## guaA, GMP synthase [glutamine-hydrolyzing], Proteus mirabilis [B4EY59]

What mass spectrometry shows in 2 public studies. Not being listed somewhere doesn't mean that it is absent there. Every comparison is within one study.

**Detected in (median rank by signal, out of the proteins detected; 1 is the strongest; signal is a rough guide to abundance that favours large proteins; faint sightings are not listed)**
cultured cells [#26 of 1700 (1 study)]
biofilm (Proteus mirabilis with Escherichia coli) [#980 of 5300 (1 study)]
biofilm (Proteus mirabilis with Enterococcus faecalis) [#990 of 5000 (1 study)]
biofilm (Proteus mirabilis with Escherichia coli with Enterococcus faecalis) [#1100 of 5700 (1 study)]